== HSPA2 (Heat shock-related 70 kDa protein 2), Callithrix jacchus ==

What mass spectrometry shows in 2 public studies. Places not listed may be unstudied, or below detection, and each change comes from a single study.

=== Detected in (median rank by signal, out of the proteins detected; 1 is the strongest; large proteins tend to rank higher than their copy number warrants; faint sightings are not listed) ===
testis | #11 of 2500 (1 study)
testicular peritubular cells | #770 of 2200 (1 study)

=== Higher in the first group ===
immortalized marmoset testicular peritubular cells (iMKTPC) in culture; bleomycin (25 µg/ml, 24 h, analysed after 10 days) vs DMSO vehicle: 2x (n=4)